## Endogenous peptides in human tear fluid: parent proteins

Tear fluid collected from donors by microcapillary was reduced and alkylated without any protease digestion. It was then passed through a 10 kDa filter so that only the small, naturally occurring peptides in the filtrate were analysed. Each row is the parent protein from which those native peptides derive. The peptides were fragmented by HCD and electron-transfer methods suited to detecting O-glycopeptides.

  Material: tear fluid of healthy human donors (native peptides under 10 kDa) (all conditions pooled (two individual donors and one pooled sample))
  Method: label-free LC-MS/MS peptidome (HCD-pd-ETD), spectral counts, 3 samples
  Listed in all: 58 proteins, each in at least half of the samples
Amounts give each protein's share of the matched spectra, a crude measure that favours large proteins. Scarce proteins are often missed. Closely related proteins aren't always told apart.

| rank | gene | amount (ppm) | found in |
| --- | --- | --- | --- |
| 1 | LYZ | 240000 | 3/3 |
| 2 | PRR4 | 150000 | 3/3 |
| 3 | LTF | 140000 | 3/3 |
| 4 | LACRT | 85000 | 3/3 |
| 5 | OPRPN | 84000 | 3/3 |
| 6 | SCGB1D1 | 41000 | 3/3 |
| 7 | PRB2 | 28000 | 3/3 |
| 8 | PRH1 | 26000 | 3/3 |
| 9 | SLPI | 24000 | 3/3 |
| 10 | SMR3B | 20000 | 3/3 |
| 11 | SCGB2A1 | 15000 | 3/3 |
| 12 | LCN1 | 15000 | 3/3 |
| 13 | PIGR | 14000 | 3/3 |
| 14 | AZGP1 | 10000 | 3/3 |
| 15 | CST4 | 8300 | 3/3 |
| 16 | PRB4 | 8100 | 3/3 |
| 17 | STATH | 7600 | 3/3 |
| 18 | PRB3 | 7200 | 3/3 |
| 19 | DMBT1 | 6300 | 3/3 |
| 20 | PLA2G2A | 5900 | 3/3 |
| 21 | PIP | 4500 | 3/3 |
| 22 | PRB1 | 4400 | 3/3 |
| 23 | IGKC | 4000 | 3/3 |
| 24 | B2M | 2800 | 3/3 |
| 25 | MUCL1 | 2100 | 3/3 |
| 26 | JCHAIN | 1600 | 3/3 |
| 27 | ALB | 1000 | 3/3 |
| 28 | ANG | 1000 | 3/3 |
| 29 | PRR27 | 970 | 3/3 |
| 30 | IGHA1 | 920 | 3/3 |
| 31 | CST1 | 830 | 3/3 |
| 32 | P0DOX8 | 750 | 3/3 |
| 33 | DEFA1 | 740 | 3/3 |
| 34 | HP | 620 | 3/3 |
| 35 | MSLN | 590 | 3/3 |
| 36 | CLU | 590 | 3/3 |
| 37 | CXCL17 | 590 | 3/3 |
| 38 | CDH1 | 540 | 3/3 |
| 39 | TCN1 | 540 | 3/3 |
| 40 | TMSB4X | 510 | 3/3 |
| 41 | P0DOX2 | 510 | 3/3 |
| 42 | GAPDH | 500 | 3/3 |
| 43 | RNASE7 | 500 | 3/3 |
| 44 | CST3 | 500 | 3/3 |
| 45 | MCFD2 | 420 | 3/3 |
| 46 | KRT5 | 400 | 3/3 |
| 47 | SFRP1 | 370 | 3/3 |
| 48 | GRN | 340 | 3/3 |
| 49 | HTN1 | 330 | 3/3 |
| 50 | CALU | 300 | 3/3 |
| 51 | FGA | 300 | 3/3 |
| 52 | PSAP | 260 | 2/3 |
| 53 | APOA2 | 250 | 3/3 |
| 54 | H2BC26 | 250 | 3/3 |
| 55 | APOA1 | 250 | 2/3 |
| 56 | IGKV1D-16 | 250 | 3/3 |
| 57 | CFL1 | 250 | 2/3 |
| 58 | LPO | 160 | 2/3 |

The most frequently detected parent proteins are the classic lacrimal secretions: lysozyme C, proline-rich protein 4, lactotransferrin, lacritin and opiorphin prepropeptide, alongside secretoglobins, antileukoproteinase and lipocalin-1. Several proteins better known from saliva, such as the basic and acidic proline-rich proteins, submaxillary gland androgen-regulated protein 3B and statherin, also feature. Because only natural cleavage products are measured, a protein's rank reflects how much of it is detected as released peptides rather than how abundant the intact protein is. Values are each protein's share of the spectral counts, not absolute amounts. The three replicates are two individual donors and one pooled sample.